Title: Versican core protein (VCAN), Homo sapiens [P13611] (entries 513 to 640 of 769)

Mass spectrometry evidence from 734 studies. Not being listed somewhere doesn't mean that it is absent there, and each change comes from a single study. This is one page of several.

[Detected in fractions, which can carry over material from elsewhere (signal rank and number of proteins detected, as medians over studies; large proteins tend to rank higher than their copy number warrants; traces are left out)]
* cerebrospinal fluid, bead-enriched fraction: #440 of 1500 (1 study)
* iPSC-derived astrocytes, extracellular vesicles (Homo sapiens with JC polyomavirus): #700 of 3600 (1 study)
* AC16 cells, extracellular vesicles: #530 of 2000 (1 study)
* HBEC34-KT cells, culture medium: #850 of 5000 (1 study)
* vascular smooth muscle cells, extracellular vesicles: #590 of 2300 (2 studies, 40 to 1100)
* Huh7 cells, cytoplasm: #930 of 5700 (1 study)
* iPSC-derived astrocytes, extracellular vesicles: #760 of 3600 (1 study)
* lung cancer cell lines, culture medium: #820 of 4100 (1 study)
* HUVEC, culture medium: #790 of 3100 (1 study)
* pancreatic cancer cell lines, culture medium: #1000 of 4100 (1 study)

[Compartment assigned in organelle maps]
* nucleus (UniProt gives secreted and extracellular space): NCI-H1975 cells, NCI-H727 cells
* endoplasmic reticulum (UniProt gives secreted and extracellular space): A549 cells
* plasma membrane: SGBS preadipocytes

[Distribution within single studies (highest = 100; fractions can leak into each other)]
* central nervous system cancer cell lines 100, autonomic ganglia cancer cell lines 79, kidney cancer cell lines 77, liver cancer cell lines 63, down to pleura cancer cell lines 8
* CAL-51 cells 100, MDA-MB-157 cells 54, HCC1143 cells 27, SUM149PT cells 17, down to T47D cells 12
* HCC1599 cells 100, BT-549 cells 29, MDA-MB-453 cells 27, SUM185PE cells 26, down to MDA-MB-231 cells 19
* Kupffer cells 100, hepatic stellate cells 71
* induced pluripotent stem cells 100, foreskin fibroblasts 49, embryoid bodies 31
* induced pluripotent stem cells 100, HT-29 cells 27, RKO cells 4
* embryoid bodies 100, embryonic stem cells 58, foreskin fibroblasts 47
* embryonic stem cells 100, foreskin fibroblasts 54, embryoid bodies 45
* fibroblastic foci 100, mature scar 20, lung alveoli 6
* striatum 100, subplate 56, dorsal subventricular zone 38, spinal cord 38, down to cerebellar cortex 18
* iPSC-derived endothelial cells 100, induced pluripotent stem cells 44
* skull 100, vertebra 45, pelvis 43
* RPE1 cells 100, HCT116 cells 10, HEK293T cells 6, U2OS cells 3
* SNU-387 cells 100, SNU-182 cells 31, Huh7 cells 20, PLC/PRF/5 cells 11, down to HLE cells 2
* cancer-associated fibroblasts culture medium 100, colorectal cancer cell lines culture medium 21, lung cancer cell lines culture medium 18, pancreatic cancer cell lines culture medium 13
* AsPC-1 cells 100, HPAC cells 47, SW1990 cells 12, Panc 10.05 cells 1
* SNU-387 cells 100, SNU-182 cells 31, Huh7 cells 20, PLC/PRF/5 cells 11, down to PH5CM-LTb1 cells 1
* NCI-H1975 cells culture medium 100, NCI-H1437 cells culture medium 10, NCI-H23 cells culture medium 4
* GIN31 cells 100, GIN8 cells 51, GIN28 cells 36
* GIN31 cells membranes 100, GIN8 cells membranes 56, astrocytes membranes 26
* gastric tumor stroma 100, gastric tumor tissue 23, gastric tumor tissue immune cells 22
* MCF-12F cells mitochondria 100, MDA-MB-231 cells mitochondria 16, T47D cells mitochondria 4
* fractions of aorta: anion exchange late peak 100, whole extract 75, heparin cation exchange peak 5

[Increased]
* RTCB knockout vs non-targeting control, both pre-treated with interferon alpha, in human A549 lung adenocarcinoma cells pre-treated with interferon alpha: 1.6x (n=4)
* TGF-β1 (2 ng/ml, days 7-13) vs untreated, both at day 13, in primary human alveolar type 2 epithelial cells cultured in decellularized human lung slices (newly synthesized proteins): 8.5x (n=4)
* TGS1 knockdown vs control shRNA, in human acute myeloid leukaemia cells: 3.7x (n=3)
* myelomeningocele vs healthy fetuses, in amniotic fluid supernatant from human fetal pregnancies: 1.7x (n=18)
* osteogenic induction for 14 days vs growth medium (day 0), mock control cells, in human ASC/TERT1 adipose-derived mesenchymal stem cells carrying an empty vector: 2.7x (n=3)
* osteogenic induction for 14 days vs growth medium (day 0), control shRNA cells, in human ASC/TERT1 adipose-derived mesenchymal stem cells carrying a control shRNA vector: 1.9x (n=3)
* adipogenic differentiation (14 days) vs undifferentiated, in human bone marrow-derived mesenchymal stromal cells expanded in culture: 11x (n=5)
* triple-negative breast tumor vs matched adjacent non-tumor tissue, in surgically resected breast tissue from patients with triple-negative breast cancer: 3.3x (n=9)
* day 43 vs day 0 of differentiation, in human cerebral organoids derived from stem cells: 1.9x (n=4)
* day 70 vs day 0 of differentiation, in human cerebral organoids derived from stem cells: 2.1x (n=4)
* day 120 vs day 0 of differentiation, in human cerebral organoids derived from stem cells: 3x (n=4)
* primary colorectal cancer tumour vs normal colon tissue, in formalin-fixed paraffin-embedded tissue from colorectal cancer patients: 2.3x (n=16)
* primary colorectal carcinoma vs normal adjacent mucosa, in colon tissue of patients with metastatic colorectal cancer: 4.1x (n=4)
* colorectal cancer vs adenoma, in colorectal carcinoma tissue vs colorectal adenoma tissue: 5.8x (n=30)
* colorectal adenocarcinoma vs matched benign colonic mucosa, in colorectal adenocarcinoma tissue of colorectal cancer patients vs colonic mucosa of colorectal cancer patients: 2x (n=15)
* cortical organoids (IDMA medium) vs undifferentiated iPSCs, in 10-week cortical organoids differentiated from human induced pluripotent stem cells vs human induced pluripotent stem cells (UCLiOO017-A-1 line): 8.2x (n=3)
* cortical organoids (BrainPhys medium) vs undifferentiated iPSCs, in 10-week cortical organoids differentiated from human induced pluripotent stem cells vs human induced pluripotent stem cells (UCLiOO017-A-1 line): 4.3x (n=3)
* semantic dementia vs non-demented controls, in laser-capture microdissected dentate gyrus of human hippocampus: 1.9x (n=15)
* embryoid body differentiation vs undifferentiated stem cells, in embryoid bodies differentiated from human H9 embryonic stem cells vs human H9 embryonic stem cells: 1.7x (n=3)
* invasive carcinoma vs FOXJ1-negative epithelium, in laser-microdissected epithelial cells from human fallopian tube lesions and high-grade serous carcinoma: 2.6x (n=6)
* Alzheimer's disease (Braak 4-6) vs non-demented controls (Braak 0-3), in frontal cortex tissue homogenates from human donors: 1.8x (n=30)
* cerebral amyloid angiopathy vs non-demented controls (Braak 0-3), in frontal cortex tissue homogenates from human donors: 1.7x (n=5)
* YRDC knockdown vs control knockdown, both in high threonine medium, in human GSC456 glioblastoma stem cells: 1.5x (n=4)
* BRG1 knockout after 8 months vs early time point, in human HCT116 colorectal cancer cells: 2.3x (n=2)
* chronic heat stress 39 °C for 4 days vs 37 °C, wild type, in human HEK293T cells: 3.5x (n=3)
* simvastatin (25 µM, 48 h) vs vehicle control, in human HepG2 cells: 2x (n=3, technical repeats)
* tangle-bearing neurons from Alzheimer's disease vs control neurons, in laser-microdissected hippocampal neurons (CA1 and subiculum) from post-mortem human brain: 1.9x (n=11)
* ulcer edge vs paired non-involved tissue, in ileal biopsies from patients with Crohn's disease: 1.5x (n=8)
* differentiation time point 10 vs time point 1, in human iPSC-derived NGN2-induced glutamatergic neurons: 3.8x (n=2)
* LPS (24 h) vs unstimulated, in human iPSC-derived macrophages (KOLF2 line) differentiated in culture: 2.6x (n=3)
* day 7 of differentiation vs day 0 iPSCs, in human Ff-I01 iPSCs differentiated into hepatocyte-like cells in 2D culture: 2.1x (n=3)
* day 9 of differentiation vs day 0 iPSCs, in human Ff-I01 iPSCs differentiated into hepatocyte-like cells in 2D culture: 9.7x (n=3)
* day 11 of differentiation vs day 0 iPSCs, in human Ff-I01 iPSCs differentiated into hepatocyte-like cells in 2D culture: 21x (n=3)
* day 13 of differentiation vs day 0 iPSCs, in human Ff-I01 iPSCs differentiated into hepatocyte-like cells in 2D culture: 20x (n=3); this study has 2 more such comparisons
* 50 µM forskolin (24 h) vs ethanol solvent control, in human KGN granulosa tumor cells: 1.6x (n=3)
* TGF-β1 (72 h) vs untreated, in culture medium of human kidney PDGFRβ+ mesenchymal cells: 1.6x (n=3)
* aortic valve stenosis vs mitral valve regurgitation, in left ventricular myocardial tissue of human adults: 1.8x (n=17)
* hepatocellular carcinoma tumor vs adjacent non-tumor tissue, in liver tissue from patients with hepatocellular carcinoma: 9.2x (n=124)
* hepatocellular carcinoma tumor vs matched adjacent non-tumor tissue, in liver tissue of hepatocellular carcinoma patients: 7.9x (n=8)
* lymphocyte-rich hepatocellular carcinoma vs adjacent normal tissue, in formalin-fixed paraffin-embedded liver tissue from patients with hepatocellular carcinoma: 2x (n=13)
* hepatocellular carcinoma tumor vs adjacent non-tumorous liver, in immune cell-depleted cell pellets (tumor, hepatocyte and stromal cells) from liver tissue of patients with hepatocellular carcinoma: 13x (n=29)
* severe alcohol-related hepatitis vs healthy liver, in RIPA-soluble protein fraction of human liver tissue: 8.7x (n=11)
* alcohol-related cirrhosis vs healthy liver, in RIPA-soluble protein fraction of human liver tissue: 5.2x (n=11)
* severe alcohol-related hepatitis vs healthy liver, in RIPA-insoluble protein fraction of human liver tissue: 2.5x (n=11)
* day 15 of differentiation vs day 0, wild type, in human LUHMES cells differentiated towards neurons in culture: 2.4x (n=3)
* idiopathic pulmonary fibrosis vs control, in lung tissue biopsies from adult patients: 2.4x (n=11)
* lung tumor vs normal tumor-adjacent tissue, in lung tissue of non-small cell lung cancer patients: 1.9x (n=25)
* TGFb vs serum-free medium alone, in human LX2 hepatic stellate cells: 3.9x (n=3)
* TGF-β1 vs untreated, in human LX-2 hepatic stellate cell line lysates: 2.8x (n=6)
* TGF-β1 vs untreated, in conditioned medium of human LX-2 hepatic stellate cell line: 2.1x (n=4)
* IFNγ (250 U/ml, 48 h) vs untreated, in human MD55A3 melanoma cells: 18x (n=2)
* SORT1 overexpression vs empty vector, in albumin-depleted conditioned medium from human MHCC97L hepatocellular carcinoma cells: 2.4x (n=3)
* TGFb1 (20 ng/ml, 5 h) vs untreated, both with control siRNA, in conditioned medium of immortalized Duchenne muscular dystrophy human myotubes: 3x (n=3)
* TGFb1 (20 ng/ml, 5 h) vs untreated, both with SETDB1 knockdown, in conditioned medium of immortalized Duchenne muscular dystrophy human myotubes: 2.4x (n=3)
* day 21 neural stem cells vs day 0 iPSCs, in 3D neural stem cell spheroids derived from human SBAD2 iPSCs by neural induction vs human SBAD2 induced pluripotent stem cells: quantified only in D21 control (n=5)
* day 120 vs day 40 in hSYN1::dTomato+ neurons, in hSYN1::dTomato-positive cells FACS-sorted from telencephalic organoids grown from human H9 dual reporter stem cells: 1.7x (n=3)
* HPV8-E7 wild type vs empty vector, in culture supernatant of human N/TERT keratinocytes grown on fibronectin: 2x (n=6)
* acinar cell carcinoma vs normal, in formalin-fixed paraffin-embedded pancreas tissue from people: 7.4x (n=9)
* pancreatoblastoma vs normal, in formalin-fixed paraffin-embedded pancreas tissue from people: 14x (n=9)
* pancreatic ductal adenocarcinoma vs normal, in formalin-fixed paraffin-embedded pancreas tissue from people: 39x (n=9)
* day 59 duct-like organoids vs day 13 pancreatic progenitors, in pancreatic cells differentiated in vitro from human embryonic stem cell line HUES8: 2x (n=3)
* signet ring carcinoma cells vs non-cancerous epithelial cells, in laser-microdissected cells from formalin-fixed prostate tissue of a patient with signet ring cell carcinoma: 2.7x (n=3)
* day 8 vs day 0 of neuronal induction, 2D culture, in human ReNcell neural stem cells differentiated into neurons: 1.8x (n=2)
* day 3 vs day 0 of neuronal induction, 3D culture, in human ReNcell neural stem cells differentiated into neurons: 2.3x (n=2)
* day 8 vs day 0 of neuronal induction, 3D culture, in human ReNcell neural stem cells differentiated into neurons: 2.5x (n=2)
* day 18 vs day 0 of neuronal induction, 3D culture, in human ReNcell neural stem cells differentiated into neurons: 2x (n=2)
* HFrEF with right ventricular dysfunction vs non-failing donor hearts, in right ventricular myocardium of human hearts: 1.9x (n=10)
* ADAMTS9 knockout vs wild type, in human RPE-1 cell lysates: 1.5x (n=4)
* 10 µM TBBPA vs DMSO (4 days), in in vitro differentiated human SGBS adipocytes: 1.6x (n=4)
* 10 µM TCBPA vs DMSO (4 days), in in vitro differentiated human SGBS adipocytes: 1.8x (n=4)
* 10 µM TBBPA vs DMSO (8 days), in in vitro differentiated human SGBS adipocytes: 1.8x (n=4)
* 10 µM TCBPA vs DMSO (8 days), in in vitro differentiated human SGBS adipocytes: 2x (n=4)
* differentiated vs undifferentiated, wild type, in human SH-SY5Y neuroblastoma cells: 4.9x (n=3)
* semantic dementia vs non-demented controls, in laser-microdissected grey matter of temporal cortex from human post-mortem brain: 2.2x (n=22)
* 2-bromopalmitate vs DMSO vehicle, in PMA-differentiated human THP-1 macrophages stimulated with LPS and IFNγ for 3 h: 3.1x (n=3)
* fibroid vs myometrium, in uterine fibroid tissue from women undergoing surgery vs uterine myometrium tissue from women undergoing surgery for uterine fibroids: 2x (n=39)
* GRASP55 knockout vs wild type, in secreted proteins in culture medium of human WI-26 fibroblasts: 2.3x (n=4)

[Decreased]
* influenza A virus infection (18 h) vs mock, in human A549 cells: 2.1x (n=3)
* tubercidin vs DMSO, SARS-CoV-2 infected, in human A549-ACE2 cells: 1.6x (n=4)
* SARS-CoV-2 infection (24 h) vs uninfected, in human A549-ACE2 cells: 1.9x (n=2)
* HSL siRNA knockdown vs control GFP siRNA, in conditioned medium of human adipocytes differentiated in culture from adipose-derived stem cells: 1.8x (n=8)
* adrenocortical tumour vs normal adrenal tissue, in adrenal gland tissue from children: 3.5x (n=32)
* nsp15 H235A EndoU mutant vs wild-type SARS-CoV-2 (72 h), in human stem cell-derived lung alveolar type II epithelial cells: 1.6x (n=3)
* nsp15 K290A EndoU mutant vs wild-type SARS-CoV-2 (72 h), in human stem cell-derived lung alveolar type II epithelial cells: 2x (n=3)
* about 26 weeks vs about 20 weeks of gestation, in albumin-depleted amniotic fluid from pregnant women: 1.9x (n=7)
* about 31-33 weeks vs about 20 weeks of gestation, in albumin-depleted amniotic fluid from pregnant women: 2.7x (n=7)
* CHIR99021 plus IFN-gamma vs untreated, in concentrated conditioned medium of human bone marrow-derived multipotent stromal cells cultured in serum-free medium: 1.5x (n=4)
* ancestral SARS-CoV-2 (7 days) vs UV-inactivated ancestral virus, in human Calu-3 lung adenocarcinoma cells: 1.8x (n=3)
* ancestral SARS-CoV-2 (7 days) vs not infected, in human Calu-3 lung adenocarcinoma cells: 1.7x (n=3)
* alpha variant SARS-CoV-2 (7 days) vs not infected, in human Calu-3 lung adenocarcinoma cells: 1.8x (n=3)
* hESC-macrophage engraftment vs no macrophages, day 14, in engineered cardiac microtissues from human embryonic stem cell-derived cardiomyocytes and fibroblasts: 4.1x (n=9)
* complicated lesion vs atheromatous plaque, in human carotid artery tissue: 3.3x (n=5)